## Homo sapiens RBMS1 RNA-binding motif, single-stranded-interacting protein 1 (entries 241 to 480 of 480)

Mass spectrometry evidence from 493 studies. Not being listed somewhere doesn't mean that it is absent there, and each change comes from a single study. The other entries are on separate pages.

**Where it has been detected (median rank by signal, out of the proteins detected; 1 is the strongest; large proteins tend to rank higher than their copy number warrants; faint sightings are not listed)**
endometrium	#2700 of 4000 (1 study)
pancreatic neuroendocrine neoplasm	#3600 of 7000 (1 study)
urinary bladder	#3000 of 4600 (1 study)
NIH:OVCAR-3 cells	#3100 of 4900 (1 study)
iPSC-derived cardiac cells	#3600 of 6800 (1 study)
NCI-H2030 cells	#3300 of 5600 (2 studies, 2600 to 4000)
lung tumor	#3100 of 5000 (2 studies, 1900 to 4300)
Huh7 cells	#3800 of 7600 (7 studies, 1800 to 6100)
SW620 cells	#3600 of 6800 (3 studies, 3300 to 3700)
JHOC-5 cells	#3600 of 6900 (2 studies, 1900 to 5300)
DKFZ-BT66 cells	#3300 of 5700 (1 study)
iPSC-derived myoblasts	#3400 of 5700 (1 study)
KM12 cells	#3600 of 6700 (1 study)
valve interstitial cells	#3900 of 7600 (1 study)
A549 cells (Homo sapiens with Influenza A virus)	#4200 of 8800 (2 studies, 3600 to 4700)
HCT116 cells	#4200 of 8800 (4 studies, 3400 to 7100)
AGS cells	#3600 of 6400 (2 studies, 3400 to 3800)
blood neutrophils	#3200 of 5000 (1 study)
HaCaT cells (Homo sapiens with Human alphaherpesvirus 1)	#3400 of 5800 (1 study)
ovarian tumor	#3900 of 7300 (3 studies, 2600 to 4200)
MIA PaCa-2 cells	#3800 of 7000 (3 studies, 2900 to 5700)
NCI-H929 cells	#4200 of 8500 (1 study)
induced hepatocytes	#3500 of 5900 (1 study)
T47D cells	#3800 of 6900 (1 study)
MelJuSo cells	#3800 of 6700 (1 study)
colon cancer cells	#3600 of 6100 (1 study)
22Rv1 cells	#3300 of 5100 (1 study)
cultured breast cell line	#3900 of 6900 (1 study)
SIG-M5 cells	#3600 of 5800 (1 study)
MDA-MB-468 cells	#4400 of 8800 (2 studies, 3000 to 5800)
MEL202 R625G-DEG cells	#4200 of 7900 (1 study)
cultured adipocytes	#3600 of 6000 (1 study)
mobilized peripheral blood CD34+ cells	#4300 of 8300 (1 study)
cancer cell lines	#3900 of 6900 (2 studies, 3300 to 4600)
pancreatic tumor	#4300 of 8200 (2 studies, 2900 to 5600)
lung	#4000 of 7300 (4 studies, 3000 to 4500)
hESC-derived organoids	#4000 of 7200 (1 study)
osteoblasts	#4000 of 7100 (1 study)
HEL cells	#3500 of 5500 (1 study)
stem cell-derived cerebral organoids	#3600 of 5600 (1 study)
Mono-Mac-6 cells	#3700 of 6000 (1 study)
fibroblasts (Homo sapiens with human cytomegalovirus)	#3900 of 6600 (1 study)
LP-1 cells	#4400 of 8100 (1 study)
PL-21 cells	#3700 of 5700 (1 study)
SKM-1 cells	#3800 of 6000 (1 study)
Hs 578T cells	#3700 of 5800 (1 study)
VL-17A cells	#3800 of 6100 (1 study)
HCCLM3 cells	#3700 of 5800 (1 study)
urothelial cells	#4300 of 7500 (1 study)
urothelial cells (Homo sapiens with BK polyomavirus)	#4300 of 7500 (1 study)
CD34+ hematopoietic stem/progenitor cells	#4100 of 7000 (1 study)
bone marrow plasma cells	#3800 of 5900 (1 study)
DU145 cells	#3900 of 6000 (1 study)
peripheral blood leukemia cells	#3700 of 5500 (1 study)
NCI-H292 cells	#3900 of 6000 (1 study)
Ishikawa cells	#4100 of 6800 (1 study)
MOLT-4 cells	#3900 of 6100 (1 study)
right atrium	#3600 of 5200 (1 study)
HFFF-TERT fibroblasts (Homo sapiens with human cytomegalovirus)	#4300 of 7300 (1 study)
kidney	#4000 of 6400 (1 study)
SK-N-BE(2) cells (Homo sapiens with Human alphaherpesvirus 3)	#3800 of 5600 (1 study)
HFFF-TERT fibroblasts	#4200 of 6900 (2 studies, 3600 to 4800)
memory T cells	#3800 of 5500 (1 study)
Ewing sarcoma xenograft tumors (Homo sapiens with Mus musculus)	#3800 of 5600 (1 study)
cervical squamous cell carcinoma cells	#4100 of 6300 (1 study)
KG-1 cells	#4000 of 6000 (1 study)
SD-1 cells	#3900 of 5700 (1 study)
HFFF-TERT fibroblasts (Homo sapiens with Vaccinia virus)	#4300 of 6900 (2 studies, 3800 to 4800)
glioma stem cells	#4400 of 7000 (1 study)
Ewing sarcoma cells	#4400 of 7300 (1 study)
Huh7 cells (Homo sapiens with MERS coronavirus)	#4300 of 6900 (1 study)
ovarian clear cell carcinoma cells	#4100 of 6100 (1 study)
OCI-AML5 cells	#4000 of 5900 (1 study)
bone marrow mesenchymal stem cells	#4400 of 7100 (1 study)
PLB-985 cells	#4100 of 5900 (1 study)
EOL-1 cells	#4100 of 5900 (1 study)
HT-1080 cells	#5000 of 8500 (2 studies, 4900 to 5100)
LM2 cells	#4600 of 7100 (1 study)
kidney cortex	#4300 of 6200 (1 study)
Flp-In T-REx 293 cells	#5000 of 8300 (1 study)
MV4-11 cells	#5100 of 8400 (2 studies, 5000 to 5200)
1321N1 cells	#5800 of 11000 (1 study)
SK-MEL-28 cells	#5800 of 11000 (1 study)
fibroblasts (Homo sapiens with Murine respirovirus)	#4800 of 7300 (1 study)
K562 cells	#5000 of 8100 (2 studies, 4700 to 5400)
breast tumor	#4600 of 6700 (1 study)
1BR3-hTERT cells	#4900 of 7400 (1 study)
medulloblastoma	#4800 of 7200 (1 study)
osteosarcoma cells	#4800 of 7100 (1 study)
ARPE-19 cells	#5200 of 8300 (1 study)
prefrontal cortex	#5300 of 8500 (1 study)
iPSC-derived dopaminergic neurons	#5400 of 8800 (1 study)
SEM cells	#5200 of 8100 (1 study)
MCF7 and T47D cells	#5000 of 7400 (1 study)
giant cell tumor of bone cells	#4900 of 7000 (1 study)
iPSC-derived neural cells	#5400 of 8300 (1 study)
PSN1 cells	#5600 of 8900 (1 study)
JJN-3 cells	#5500 of 8400 (1 study)
D283 Med cells	#6000 of 9600 (1 study)

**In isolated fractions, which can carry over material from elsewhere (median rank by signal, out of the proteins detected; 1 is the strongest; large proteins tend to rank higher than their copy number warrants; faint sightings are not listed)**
HEK293F cells, sucrose cushion pellet	#340 of 2000 (1 study)
engineered vascular tissue, ECM-enriched extract (guanidine)	#1100 of 7800 (1 study)
foreskin fibroblasts, nucleus	#920 of 4500 (1 study)
U2OS cells, chromatin	#1200 of 4100 (2 studies, 890 to 1400)
foreskin fibroblasts, cytoplasm	#1400 of 5900 (1 study)
engineered vascular tissue, soluble extract	#1700 of 8100 (1 study)

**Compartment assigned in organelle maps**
nucleus	U2OS cells, NCI-H1975 cells, NCI-H2009 cells
high-density nucleosol, including ribosome	HCC827 cells, NCI-H322 cells, U251 cells
ribosome (UniProt gives nucleus)	U2OS cells, iNeurons, CFBE41o- cells

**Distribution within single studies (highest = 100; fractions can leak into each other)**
autonomic ganglia cancer cell lines 100, thyroid cancer cells 54, bone cancer cell lines 46, pleura cancer cell lines 42, down to prostate cancer cell lines 9
HCC1954 cells 100, HCC1937 cells 100, HCC1187 cells 95, HCC70 cells 80, down to MCF7 cells 44
CAL-51 cells 100, BT-20 cells 86, HCC38 cells 65, SUM149PT cells 64, down to MDA-MB-157 cells 19
HCC1937 cells 100, MDA-MB-468 cells 75, MDA-MB-231 cells 73, BT-549 cells 68, down to MDA-MB-453 cells 42
liver sinusoidal endothelial cells 100, hepatic stellate cells 40, Kupffer cells 19
foreskin fibroblasts 100, embryoid bodies 61, induced pluripotent stem cells 40
foreskin fibroblasts 100, embryoid bodies 69, embryonic stem cells 49
foreskin fibroblasts 100, embryoid bodies 72, embryonic stem cells 43
U-937 cells 100, SET-2 cells 90, KG-1a cells 89, HEL92.1.7 cells 87, down to HL-60 cells 19
RPMI-7951 cells 100, G-361 cells 94, SK-MEL-3 cells 67, SH-4 cells 66, down to A375 cells 31
MOLT-16 cells 100, TALL-104 cells 100, DND-41 cells 97, MOLT-17 cells 96, down to SUP-B15 cells 25
SU.86.86 cells 100, KYSE-270 cells 19, TT cells 11
foreskin fibroblasts 100, embryonic stem cells 47, 2102Ep cells 43
CAL-33 cells 100, SK-N-AS cells 86, HEK293T cells 39, Jurkat cells 26
SNU-387 cells 100, SNU-182 cells 62, HuH-6 cells 35, HLF cells 32, down to PLC/PRF/5 cells 16
SW1990 cells 100, HPAC cells 99, AsPC-1 cells 97, PANC-1 cells 42, down to Panc 10.05 cells 17
SNU-387 cells 100, SNU-182 cells 62, PH5CM-LTb1 cells 38, Huh-6 cells 36, down to PLC/PRF/5 cells 16
KURAMOCHI cells 100, SK-OV-3 cells 89, ES-2 cells 86, IGROV1 cells 79, down to NIH:OVCAR-3 cells 29
MOLM-16 cells 100, NOMO-1 cells 87, K562 cells 26

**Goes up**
riboflavin-deficient vs 1 µM riboflavin medium, 96 h, in human A375 melanoma cells: 1.5-fold (n=5)
doxycycline-induced EWSR1-FLI1 knockdown vs untreated, in human A673 Ewing sarcoma cells with doxycycline-inducible EWSR1-FLI1 shRNA: 2.5-fold (n=3)
BT-549 triple-negative breast cancer cells vs non-tumorigenic MCF-10A cells, in human BT-549 breast cancer cells vs human MCF-10A breast epithelial cells: 1.6-fold (n=9)
doxycycline-induced EWSR1-FLI1 knockdown vs untreated, in human CHLA-10 Ewing sarcoma cells with doxycycline-inducible EWSR1-FLI1 shRNA: 2-fold (n=3)
embryoid bodies vs iPSCs, in embryoid bodies differentiated from human hi12 iPSCs vs human hi12 induced pluripotent stem cells: 1.5-fold (n=3)
embryoid body differentiation vs undifferentiated stem cells, in embryoid bodies differentiated from human H9 embryonic stem cells vs human H9 embryonic stem cells: 1.4-fold (n=3)
embryoid body differentiation vs undifferentiated stem cells, in embryoid bodies differentiated from human HS980 embryonic stem cells vs human HS980 embryonic stem cells: 1.7-fold (n=3)
doxycycline-induced EWSR1-FLI1 knockdown vs untreated, in human EW-22 Ewing sarcoma cells with doxycycline-inducible EWSR1-FLI1 shRNA: 1.6-fold (n=3)
doxycycline-induced EWSR1-ERG knockdown vs untreated, in human EW-3 Ewing sarcoma cells with doxycycline-inducible EWSR1-ERG shRNA: 1.8-fold (n=3)
doxycycline-induced EWSR1-FLI1 knockdown vs untreated, in human EW-7 Ewing sarcoma cells with doxycycline-inducible EWSR1-FLI1 shRNA: 4.4-fold (n=3)
IFNγ vs untreated, in TAP2 knockout cells, in human HAP1 TAP2 knockout cells: 1.8-fold (n=3)
miR-940 overexpression vs control pre-miR transfection, in human HT-1080 fibrosarcoma cells: 1.7-fold (n=4)
induced hepatocytes vs iPSCs, both control, in induced hepatocytes differentiated from human iPSCs in culture vs human induced pluripotent stem cells: 2.9-fold (n=5)
iPSC-derived endothelial cells (day 21) vs undifferentiated iPSCs, in human iPSC-derived endothelial cells vs human induced pluripotent stem cells: 2.9-fold (n=3)
day 4 of differentiation vs day 0 iPSCs, in human Ff-I01 iPSCs differentiated into hepatocyte-like cells in 2D culture: 1.9-fold (n=2)
day 7 of differentiation vs day 0 iPSCs, in human Ff-I01 iPSCs differentiated into hepatocyte-like cells in 2D culture: 1.3-fold (n=3)
day 9 of differentiation vs day 0 iPSCs, in human Ff-I01 iPSCs differentiated into hepatocyte-like cells in 2D culture: 1.5-fold (n=3)
day 11 of differentiation vs day 0 iPSCs, in human Ff-I01 iPSCs differentiated into hepatocyte-like cells in 2D culture: 1.6-fold (n=3); this study has 2 more such comparisons
doxycycline-induced expanded PABPN1 (Ala16) vs vehicle, in soluble nuclear fraction of human MB135 myoblasts with inducible PABPN1 Ala16: 1.5-fold (n=3)
FGF2 (24 h) vs control, in human MCF-7 breast cancer cells: quantified only in FGF2 24 h (n=3)
FGF4 (24 h) vs control, in human MCF-7 breast cancer cells: quantified only in FGF4 24 h (n=3)
tamoxifen-resistant (TAMR) vs parental, both serum-starved and unstimulated, in human MCF7 breast cancer cells: quantified only in TAMR 0 min (n=3)
long-term estrogen-deprived (LTED) cells in their own estrogen-free medium vs parental cells in normal medium, in human MCF7 breast cancer cells: 2.6-fold (n=3)
tamoxifen-resistant (TAMR) cells with 4-hydroxytamoxifen vs parental cells in normal medium, in human MCF7 breast cancer cells: 6.6-fold (n=3)
doxycycline-induced EWSR1-FLI1 knockdown vs untreated, in human MHH-ES-1 Ewing sarcoma cells with doxycycline-inducible EWSR1-FLI1 shRNA: 2.1-fold (n=3)
doxycycline-induced EWSR1-FLI1 knockdown vs untreated, in human POE Ewing sarcoma cells with doxycycline-inducible EWSR1-FLI1 shRNA: 2.6-fold (n=3)
12 h after enzymatic dissociation vs undissociated monolayer, in human induced pluripotent stem cell-derived retinal pigment epithelium monolayers: 1.4-fold (n=3)
48 h after enzymatic dissociation vs undissociated monolayer, in human induced pluripotent stem cell-derived retinal pigment epithelium monolayers: 1.3-fold (n=3)
doxycycline-induced EWSR1-FLI1 knockdown vs untreated, in human RH-1 Ewing sarcoma cells with doxycycline-inducible EWSR1-FLI1 shRNA: 2.2-fold (n=3)
10 µM TBBPA vs DMSO (8 days), in in vitro differentiated human SGBS adipocytes: 1.6-fold (n=4)
doxycycline-induced EWSR1-FLI1 knockdown vs untreated, in human SK-ES-1 Ewing sarcoma cells with doxycycline-inducible EWSR1-FLI1 shRNA: 1.9-fold (n=3)
SW620 vs SW480 cells, in human SW620 colorectal adenocarcinoma cells vs human SW480 colorectal adenocarcinoma cells: 1.3-fold (n=3)

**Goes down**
22Rv1 prostate cancer cells vs benign RWPE-1 cells, both in MEM, in human 22Rv1 prostate cancer cells vs human RWPE-1 benign prostate epithelial cells: quantified only in RWPE-1 MEM (n=3)
TGS1 knockdown vs control shRNA, in human acute myeloid leukaemia cells: 2-fold (n=3)
prototypic OROV BeAn infection vs mock, in brain organoids derived from human induced pluripotent stem cells: quantified only in Mock (n=3)
novel reassortant OROV infection vs mock, in brain organoids derived from human induced pluripotent stem cells: quantified only in Mock (n=3)
cortical organoids (IDMA medium) vs undifferentiated iPSCs, in 10-week cortical organoids differentiated from human induced pluripotent stem cells vs human induced pluripotent stem cells (UCLiOO017-A-1 line): quantified only in iPSC (n=3)
conversion into adipocyte-like cells vs non-converted fibroblasts, in normal human dermal fibroblasts cultured in vitro: 1.6-fold (n=6)
14 days of differentiation (PBS) vs undifferentiated, in human neural stem cells differentiated in culture for 14 days vs human neural stem cells in culture: 1.9-fold (n=3)
orthochromatic stage vs polychromatophilic stage, in FACS-sorted erythroid cells from in vitro differentiation of human CD34+ hematopoietic stem and progenitor cells: 1.8-fold (n=4)
HSV-1 infection 36 h vs 0 h, in human gingival fibroblasts cultured in vitro: 1.6-fold (n=3)
HSV-1 infection 48 h vs 0 h, in human gingival fibroblasts cultured in vitro: 1.5-fold (n=3)
HSV-1 infection 72 h vs 0 h, in human gingival fibroblasts cultured in vitro: 1.5-fold (n=3)
BRG1 knockout after 8 months vs early time point, in human HCT116 colorectal cancer cells: 1.5-fold (n=2)
doxycycline-induced SPG7 E409Q vs uninduced (DMSO), in human HEK cells with inducible His-tagged SPG7: 1.9-fold (n=5)
MG132 vs DMSO in cysteine-free medium, in human HEK293T cells: 1.6-fold (n=4)
HK83 Δtle5 Δglh vs wild-type HK83, both with A. actinomycetemcomitans JP2, in immortalized human gingival keratinocyte HGEK-16 cells: 1.5-fold (n=6)
day 1 vs day 0 of neuronal differentiation, in H9 human embryonic stem cells differentiating into induced neurons by NGN2 induction: 1.5-fold (n=2)
day 2 vs day 0 of neuronal differentiation, in H9 human embryonic stem cells differentiating into induced neurons by NGN2 induction: 1.9-fold (n=2)
day 4 vs day 0 of neuronal differentiation, in H9 human embryonic stem cells differentiating into induced neurons by NGN2 induction: 1.6-fold (n=2)
day 6 vs day 0 of neuronal differentiation, in H9 human embryonic stem cells differentiating into induced neurons by NGN2 induction: 1.9-fold (n=2); this study has 3 more such comparisons
iPSC 201B7 vs parental dermal fibroblasts, in human induced pluripotent stem cells 201B7 vs human dermal fibroblasts HDF1388 in culture: 2.1-fold (n=3)
day 14 of neuronal differentiation vs undifferentiated iPSCs, in human KOLF2.1J iPSCs differentiated into neurons in culture: 1.5-fold (n=5)
PUM2 siRNA vs non-targeting siRNA, in human KGN granulosa tumor cells: 1.5-fold (n=3)
differentiation day 1 (24 h) vs proliferating myoblasts (day -1), in immortalized human KM155C25 skeletal muscle satellite cells: 1.5-fold (n=3)
differentiation day 2 (48 h) vs proliferating myoblasts (day -1), in immortalized human KM155C25 skeletal muscle satellite cells: 1.8-fold (n=3)
differentiation day 3 (72 h) vs proliferating myoblasts (day -1), in immortalized human KM155C25 skeletal muscle satellite cells: 1.9-fold (n=3)
differentiation day 4 (96 h) vs proliferating myoblasts (day -1), in immortalized human KM155C25 skeletal muscle satellite cells: 1.8-fold (n=3)
MALAT1 knockdown vs negative control, in human LM3 hepatocellular carcinoma cells: 1.7-fold (n=3)
LNCaP prostate cancer cells vs benign RWPE-1 cells, both in MEM, in human LNCaP prostate cancer cells vs human RWPE-1 benign prostate epithelial cells: quantified only in RWPE-1 MEM (n=3)
IGF1 supplementation vs none, day 9 of differentiation, in primary human myotubes differentiated in culture from skeletal muscle myoblasts in serum-free medium: 1.5-fold (n=4)
radioresistant OE33R vs parental radiosensitive OE33P, in human OE33 oesophageal adenocarcinoma cells: 1.9-fold (n=4)
wheldone (1 µM, 24 h) vs DMSO, in human OV231 ovarian cancer cells: 1.5-fold (n=3)
palbociclib alone (enlarged) vs palbociclib plus Torin1 for 6 days, in human RPE1 cells arrested in G1 with palbociclib: 1.3-fold (n=3)
enlarged cells vs contact-inhibited cells, both in palbociclib for 6 days, in human RPE1 cells arrested in G1 with palbociclib: 1.4-fold (n=3)
MVA infection (12 h) vs mock-infected (12 h), in PMA-differentiated human THP-1 macrophages: 1.5-fold (n=2)
temozolomide for 6 days vs untreated, in human U251 glioblastoma cells under continuous temozolomide treatment: 2.2-fold (n=5)

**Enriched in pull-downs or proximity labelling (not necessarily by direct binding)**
BirA-ADAR1 p150 vs BirA-GFP, untreated, in BioID proximity-labeling pull-downs from human Flp-In T-REx 293 cells: quantified only in p150 untreated (n=3)
BirA-ADAR1 p150 vs BirA-GFP, both interferon alpha 2a treated, in BioID proximity-labeling pull-downs from human Flp-In T-REx 293 cells: quantified only in p150 IFN (n=3)
BirA-ADAR1 p150 vs BirA-GFP, both poly(I:C) treated, in BioID proximity-labeling pull-downs from human Flp-In T-REx 293 cells: quantified only in p150 poly(I:C) (n=3)
BirA-ADAR1 p150 EAA mutant vs BirA-GFP, both interferon alpha 2a treated, in BioID proximity-labeling pull-downs from human Flp-In T-REx 293 cells: quantified only in p150 EAA IFN (n=3)
BirA-ADAR1 p150 EAA mutant vs BirA-GFP, both poly(I:C) treated, in BioID proximity-labeling pull-downs from human Flp-In T-REx 293 cells: quantified only in p150 EAA poly(I:C) (n=3)
wild-type TTP-APEX2 pull-down vs GFP-APEX2 pull-down, in streptavidin pull-downs of APEX2-labelled proteins from human HEK293 cells expressing APEX2-fused constructs: 5.8-fold (n=3)
GlcNAz labeling vs no GlcNAz, in GlcNAz click-chemistry pull-downs from human HEK293T cells: 5.4-fold (n=3)
anti-SSBP1 antibody vs control IgG, in antibody-guided proximity-labeling pull-downs from human HEK293T cells: quantified only in SSBP1 antibody (n=3)
anti-TOMM20 antibody vs control IgG, in antibody-guided proximity-labeling pull-downs from human HEK293T cells: 8.7-fold (n=3)
APEX2-HspB2 with equimolar HspB3 vs APEX2-NLS control, in streptavidin pull-downs of biotinylated proteins from human HEK293T cells: 2.4-fold (n=2)
BioID-Myc-EYA4 pull-down vs BioID-Myc alone, in streptavidin pull-downs of biotinylated proteins from human HEK293T cells expressing BioID-Myc constructs: 2.5-fold (n=4)
wild-type TTP-APEX2 pull-down vs GFP-APEX2 control, in streptavidin pull-downs of APEX2-labelled proteins from doxycycline-induced human HEK293T cells expressing APEX2 fusion constructs: 18-fold (n=3)
single-stranded DNA oligomer 033 pull-down vs beads only, in lysates of interferon-treated, differentiated HBV-replicating HepG2H1.3 cells, pulled down with streptavidin beads: quantified only in ssDNA 033 (n=4)
single-stranded DNA oligomer 034 pull-down vs beads only, in lysates of interferon-treated, differentiated HBV-replicating HepG2H1.3 cells, pulled down with streptavidin beads: quantified only in ssDNA 034 (n=4)
single-stranded DNA oligomer 035 pull-down vs beads only, in lysates of interferon-treated, differentiated HBV-replicating HepG2H1.3 cells, pulled down with streptavidin beads: quantified only in ssDNA 035 (n=4)
double-stranded DNA oligomer 033 pull-down vs beads only, in lysates of interferon-treated, differentiated HBV-replicating HepG2H1.3 cells, pulled down with streptavidin beads: quantified only in dsDNA 033 (n=4)
double-stranded DNA oligomer 034 pull-down vs beads only, in lysates of interferon-treated, differentiated HBV-replicating HepG2H1.3 cells, pulled down with streptavidin beads: quantified only in dsDNA 034 (n=4)
HA-tagged IGF2BP2 pull-down vs empty-vector control pull-down, mock-infected, in anti-HA pull-downs from human Huh7.5 hepatoma cells: quantified only in IGF2BP2 mock (n=5)
UltraID-MALT1 wild type vs UltraID-P2A-MALT1 control, in streptavidin pull-downs of biotin-labelled proteins from MALT1-knockout Jurkat cells reconstituted with UltraID constructs: quantified only in UltraID-MALT1 wt (n=3)
anti-BOLL pull-down vs IgG control pull-down, in immunoprecipitates from oocyte-like cells differentiated from human H9 embryonic stem cells with BMP4 and BOLL overexpression: quantified only in anti-BOLL (n=2)
vA-202 lncRNA pull-down vs beads-only control, in streptavidin bead pull-downs from human ovarian cancer epithelial cell lysate: quantified only in vA-202 RNA (n=3)
RBMS1 IP vs IgG control IP, in anti-RBMS1 pull-downs from human SW480 cells vs anti-IgG control pull-downs from human SW480 cells: quantified only in RBMS1 IP (n=3)
5' triphosphate ssRNA vs 5' hydroxyl ssRNA, in nucleic acid affinity pull-downs from lysates of human THP-1 cells: 11-fold (n=3)
5' cap ssRNA vs 5' hydroxyl ssRNA, in nucleic acid affinity pull-downs from lysates of human THP-1 cells: 2.7-fold (n=3)
5' cap0 ssRNA vs 5' hydroxyl ssRNA, in nucleic acid affinity pull-downs from lysates of human THP-1 cells: 2.1-fold (n=3)
5' cap0 dsRNA vs 5' hydroxyl dsRNA, in nucleic acid affinity pull-downs from lysates of human THP-1 cells: 12-fold (n=4)
G3BP1-APEX vs NES-APEX pull-down, both with DMSO and arsenate stress, in streptavidin pull-downs of APEX-biotinylated proteins from tetracycline-induced human U2OS cells under sodium arsenate stress: 4.2-fold (n=3)
G3BP1-APEX vs NES-APEX pull-down, both with QUMA-1 and arsenate stress, in streptavidin pull-downs of APEX-biotinylated proteins from tetracycline-induced human U2OS cells under sodium arsenate stress: 3.8-fold (n=4)
MX2-TurboID fusion vs TurboID released from MX2 (T2A control), no interferon, in streptavidin pull-downs of biotinylated proteins from human U87-MG cells expressing doxycycline-induced MX2 constructs with TurboID: 11-fold (n=4)
MX2-TurboID fusion vs TurboID released from MX2 (T2A control), both infected with HSV-1, in streptavidin pull-downs of biotinylated proteins from human U87-MG cells expressing doxycycline-induced MX2 constructs with TurboID: 12-fold (n=4)
MXP probe pull-down vs DMSO beads, in pull-downs from lysates of BRCA1-corrected human UWB1.289 ovarian cancer cells: quantified only in Corrected MXP (n=2)
MXP probe pull-down vs negative-control probe MXP-NC, in pull-downs from lysates of BRCA1-corrected human UWB1.289 ovarian cancer cells: quantified only in Corrected MXP (n=2)

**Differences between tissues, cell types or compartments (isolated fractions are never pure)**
cancer-associated fibroblasts vs cancer cell lines, in Homo sapiens: 2.2-fold higher (n=3)
embryonic stem cells vs foreskin fibroblasts, in Homo sapiens: 2.1-fold lower (n=3)
fibroblasts vs iPSCs, in Homo sapiens: 2.5-fold higher (n=3)
foreskin fibroblasts vs H9 embryonic stem cells, in Homo sapiens: 2-fold higher (n=3)
foreskin fibroblasts vs HS980 embryonic stem cells, in Homo sapiens: 2.3-fold higher (n=3)
nuclear vs cytoplasmic fraction, mock-infected, in Homo sapiens foreskin fibroblasts: 1.9-fold higher (n=3)
hepatic stellate cells vs hepatocytes, in Homo sapiens: quantified only in Stellate cells (n=3)
KURAMOCHI vs OVSAHO cells, in Homo sapiens: 2.7-fold higher (n=6)
KURAMOCHI vs NIHOVCAR3 cells, in Homo sapiens: 3.3-fold higher (n=6)
KURAMOCHI vs CAOV3 cells, in Homo sapiens: 1.8-fold higher (n=6)

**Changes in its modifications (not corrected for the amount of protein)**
K204 acetylation (P29558): HDAC3 knockout with catalytically inactive HDAC3 vs wild type, in human HAP1 cells: 1.3-fold higher (n=3)
K207 acetylation (P29558): HDAC3 knockout with catalytically inactive HDAC3 vs wild type, in human HAP1 cells: 1.4-fold higher (n=3)
K229 acetylation (P29558): HDAC3 knockout with catalytically inactive HDAC3 vs wild type, in human HAP1 cells: 1.3-fold higher (n=3)
S38 and/or S43 phosphorylation (P29558): 2 µM rosiglitazone vs solvent control, in differentiated human SGBS adipocytes at day 12: quantified only in solvent (n=4)